== Mrps27 – Small ribosomal subunit protein mS27 in Mus musculus (entries 1 to 167 of 335) ==

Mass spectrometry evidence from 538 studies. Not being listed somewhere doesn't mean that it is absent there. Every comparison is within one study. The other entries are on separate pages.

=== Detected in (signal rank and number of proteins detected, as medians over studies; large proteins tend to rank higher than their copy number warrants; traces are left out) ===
colon epithelium (Mus musculus with Citrobacter rodentium) — no. 530 of 6300 (1 study)
KP-1 cells — no. 400 of 3600 (1 study)
KPK cells — no. 500 of 3700 (1 study)
B16-F10 cells — no. 960 of 7400 (1 study)
Hoxb8 progenitor cells — no. 770 of 4800 (1 study)
hepatoma cells — no. 1100 of 8600 (1 study)
cultured hippocampal neurons — no. 910 of 4400 (1 study)
cardiomyocytes — no. 980 of 3900 (2 studies, 930 to 1000)
Neuro-2a cells — no. 1100 of 5200 (4 studies, 1100 to 1200)
diaphragm — no. 1200 of 6100 (1 study)
ML-1 cells — no. 1300 of 7000 (1 study)
intestinal epithelial cells — no. 1400 of 7300 (1 study)
intestinal organoids — no. 1100 of 4600 (3 studies, 1000 to 1400)
fetal liver HSPCs — no. 1000 of 3800 (1 study)
brown adipose tissue — no. 1100 of 4300 (11 studies, middle half 870 to 1300)
cortical cultures — no. 1100 of 4200 (1 study)
kidney tubules — no. 1400 of 6100 (2 studies, 1100 to 1600)
colon epithelial cells — no. 1200 of 4700 (5 studies, 780 to 2300)
left ventricle — no. 1200 of 4800 (5 studies, 1100 to 1400)
hepatocytes — no. 1400 of 6600 (3 studies, 830 to 1600)
mIMCD-3 cells — no. 1300 of 5100 (2 studies, 1200 to 1300)
spinal cord neural stem cells — no. 1300 of 5400 (1 study)
Y1 cells — no. 1000 of 3400 (1 study)
primary myoblasts — no. 1300 of 5000 (2 studies, 1000 to 1500)
pancreatic cancer organoids — no. 1300 of 5100 (1 study)
blood progenitor cells — no. 1700 of 8300 (1 study)
lymph node T cells — no. 1600 of 7000 (1 study)
RAW264.7 cells — no. 1400 of 5300 (3 studies, 1300 to 2100)
heart left ventricle — no. 1200 of 4200 (5 studies, 430 to 1400)
LM3 cells — no. 1500 of 5800 (1 study)
right ventricle — no. 1400 of 4900 (3 studies, 1100 to 1500)
gastric epithelial cells — no. 1300 of 4400 (1 study)
J774A.1 cells — no. 1500 of 5900 (1 study)
skeletal muscle fibers — no. 850 of 1800 (1 study)
embryo head — no. 1700 of 7400 (1 study)
muscle satellite cells — no. 1000 of 2700 (1 study)
osteoclasts — no. 1200 of 3400 (1 study)
Th2 cells — no. 1700 of 7200 (2 studies, 1100 to 2300)
C2C12 cells — no. 1600 of 6100 (2 studies, 1200 to 2000)
LLC cells — no. 1500 of 5500 (1 study)
tendon — no. 1200 of 3600 (1 study)
primary neurons — no. 1900 of 9200 (1 study)
BV-2 cells — no. 1600 of 6200 (3 studies, 1500 to 2500)
kidney medullary cells — no. 1300 of 4200 (1 study)
jejunum — no. 1700 of 6700 (2 studies, 1300 to 2100)
fibroblasts — no. 1700 of 6400 (2 studies, 1500 to 1800)
Hoxb8-derived neutrophils — no. 1300 of 3900 (1 study)
naive CD4+ T cells — no. 1200 of 3100 (1 study)
hematopoietic progenitor cells — no. 1700 of 6600 (1 study)
immortalized bone marrow-derived macrophages — no. 1500 of 5100 (3 studies, 1200 to 2300)
cortical cultures (Mus musculus with Human alphaherpesvirus 1) — no. 1400 of 4100 (1 study)
BMA3.1A7 cells — no. 1600 of 5500 (1 study)
somites — no. 1900 of 7500 (1 study)
CGR8 cells — no. 1700 of 6000 (1 study)
hippocampal neurons — no. 1900 of 7300 (2 studies, 1400 to 2400)
forebrain — no. 2000 of 7600 (1 study)
heart — no. 1400 of 3800 (30 studies, middle half 1200 to 1800)
activated splenocytes — no. 1600 of 5000 (1 study)
reprogrammed hepatocytes — no. 1400 of 3800 (1 study)
IMG microglial cells — no. 2000 of 7700 (2 studies, 1800 to 2300)
kidney — no. 1700 of 5200 (22 studies, middle half 1400 to 2000)
soleus muscle — no. 1600 of 4800 (5 studies, 1200 to 1800)
immortalized macrophages — no. 1600 of 4900 (1 study)
CD8+ T cells — no. 2000 of 6700 (11 studies, middle half 1500 to 2600)
liver — no. 1700 of 5200 (71 studies, middle half 1400 to 2100)
small intestine epithelium — no. 1600 of 4200 (2 studies)
activated B cells — no. 2100 of 7800 (2 studies, 1700 to 2500)
anterior presomitic mesoderm — no. 2100 of 7500 (1 study)
embryonic fibroblasts — no. 2000 of 6400 (21 studies, middle half 1600 to 2500)
quadriceps muscle — no. 1600 of 4200 (2 studies, 1100 to 2100)
spinal cord stem cell cultures — no. 1700 of 4900 (1 study)
lung fibroblasts — no. 2100 of 7100 (1 study)
gastruloids — no. 1800 of 5000 (1 study)
thymus — no. 2200 of 7800 (3 studies, 1800 to 3200)
spinal cord macrophages — no. 2300 of 8400 (1 study)
N9 microglia — no. 2000 of 6300 (1 study)
B16 cells — no. 1900 of 5600 (1 study)
adipose tissue — no. 2000 of 6500 (1 study)
Th17 cells — no. 1700 of 4600 (2 studies, 1500 to 1900)
preCFU-E bone marrow progenitors — no. 1700 of 4400 (1 study)
NCU10K cells — no. 1500 of 3600 (1 study)
colon — no. 1800 of 4800 (7 studies, 1100 to 2500)
Pfa1 cells — no. 1700 of 4100 (1 study)
Pfa1 embryonic fibroblasts — no. 1400 of 2800 (1 study)
colon (Mus musculus with Citrobacter rodentium) — no. 1800 of 4700 (1 study)
dorsal root ganglion — no. 2300 of 7900 (3 studies, 2200 to 2600)
cortical neurons (Mus musculus with West Nile virus) — no. 1800 of 4800 (1 study)
iKras PDAC cells — no. 1900 of 5100 (1 study)
colon absorptive progenitor cells — no. 1100 of 1600 (1 study)
gastrocnemius muscle — no. 1700 of 4100 (3 studies, 1400 to 2200)
colon enterocytes — no. 1000 of 1500 (1 study)
NSC-34 cells — no. 2100 of 6300 (1 study)
subcutaneous adipose tissue — no. 2500 of 8700 (1 study)
embryo — no. 2000 of 5700 (1 study)
3T3-L1 adipocytes — no. 1500 of 3000 (1 study)
retinal progenitor cells — no. 1800 of 4700 (1 study)
embryonic stem cells — no. 1900 of 4900 (26 studies, middle half 1500 to 2300)
cytotoxic T cells — no. 2200 of 6600 (5 studies, 1800 to 2500)
cancer-associated fibroblasts — no. 2000 of 5500 (1 study)
visceral adipose tissue — no. 2500 of 8700 (1 study)
skeletal muscle — no. 1700 of 3800 (7 studies, 1200 to 2700)
heart infarct border zone — no. 1500 of 2900 (1 study)
cortical neurons — no. 2000 of 5500 (6 studies, 1600 to 3300)
muscle — no. 1600 of 3500 (2 studies, 1300 to 1900)
dentate gyrus — no. 1900 of 4700 (1 study)
neuroblastoma tumor — no. 2500 of 8200 (2 studies, 2400 to 2500)
thalamus — no. 2600 of 8800 (1 study)
posterior presomitic mesoderm — no. 2400 of 7400 (1 study)
neural stem cells — no. 1800 of 4000 (3 studies, 1300 to 2600)
right atrium — no. 2100 of 5500 (2 studies, 1700 to 2500)
MH22a cells — no. 2300 of 6300 (1 study)
small intestine — no. 2200 of 6000 (2 studies, 1700 to 2700)
muscle-tendon junction — no. 1700 of 3400 (1 study)
mixed forebrain culture — no. 1600 of 3300 (1 study)
oocytes — no. 2000 of 4700 (2 studies, 1400 to 2600)
bEnd.3 cells — no. 2100 of 5300 (2 studies, 2000 to 2200)
lung adenocarcinoma cells — no. 2100 of 5500 (1 study)
distal colon — no. 2200 of 6000 (1 study)
B cells — no. 2400 of 6800 (2 studies, 1600 to 3200)
left atrium — no. 2100 of 5300 (2 studies, 1800 to 2500)
pluripotent stem cells — no. 2400 of 7000 (1 study)
small cell lung cancer cells — no. 2200 of 5700 (1 study)
proximal colon — no. 2300 of 5900 (1 study)
glomerulus — no. 1900 of 4200 (3 studies, 1700 to 2600)
ovary — no. 2500 of 6900 (2 studies, 1800 to 3100)
ileum — no. 2300 of 6100 (1 study)
bone marrow inflammatory monocytes — no. 2500 of 6700 (1 study)
tenocytes — no. 2400 of 6200 (1 study)
brain — no. 2300 of 5800 (30 studies, middle half 2000 to 2800)
cardiac outflow tract — no. 2400 of 6200 (1 study)
activated CD4+ T cells — no. 2100 of 4600 (2 studies, 1600 to 2500)
cultured microglia — no. 2600 of 7000 (1 study)
pulmonary artery smooth muscle cells — no. 1400 of 2200 (1 study)
bone marrow-derived macrophages — no. 2400 of 6200 (7 studies, 1300 to 3500)
blastocyst — no. 2100 of 4400 (3 studies, 1900 to 3000)
MutuDC cells — no. 2500 of 6400 (1 study)
Ba/F3 cells — no. 2200 of 4900 (3 studies, 1700 to 2700)
MEF cells — no. 2200 of 5100 (1 study)
head — no. 2400 of 5800 (1 study)
NIH-3T3 cells — no. 2300 of 5300 (6 studies, 1500 to 3600)
large intestine — no. 2700 of 7300 (1 study)
kidney glomerulus — no. 3000 of 8800 (1 study)
pericytes — no. 2200 of 5000 (1 study)
CLU177 cells — no. 2100 of 4100 (1 study)
activated T cells — no. 1500 of 2300 (1 study)
stomach — no. 2800 of 7700 (3 studies, 2500 to 2800)
lymph node fibroblastic reticular cells — no. 1700 of 2800 (1 study)
spermatocytes — no. 2700 of 7000 (1 study)
gonadal adipose tissue — no. 2600 of 6400 (1 study)
Hepa 1-6 cells — no. 2500 of 6100 (2 studies, 2400 to 2700)
CD4+ T cells — no. 2700 of 7100 (7 studies, 2300 to 3100)
cortico-hippocampal neurons — no. 2000 of 3800 (1 study)
bone marrow pro/pre-B cells — no. 2100 of 4200 (1 study)
primary hepatocytes — no. 2300 of 4900 (2 studies, 1900 to 2800)
pancreatic cancer cells — no. 2800 of 7100 (1 study)
ventral tegmental area — no. 1900 of 3200 (1 study)
AML12 cells — no. 2100 of 4100 (3 studies, 1600 to 2300)
Hoxb8-derived macrophages — no. 2400 of 5100 (2 studies, 1900 to 2900)
spermatogonia — no. 2600 of 5900 (2 studies, 2100 to 3100)
olfactory bulb — no. 1900 of 3200 (2 studies, 1600 to 2200)
cerebellum — no. 2800 of 6900 (3 studies, 2600 to 4200)
T-cell blasts — no. 2200 of 4100 (1 study)
bone marrow-derived dendritic cells — no. 1900 of 3200 (1 study)
T cells — no. 2800 of 6800 (2 studies, 2700 to 2900)
oocytes and preimplantation embryos — no. 1700 of 2600 (1 study)
spleen B cells — no. 2700 of 5900 (2 studies, 2600 to 2700)
astrocytes — no. 2900 of 6800 (2 studies, 2200 to 3500)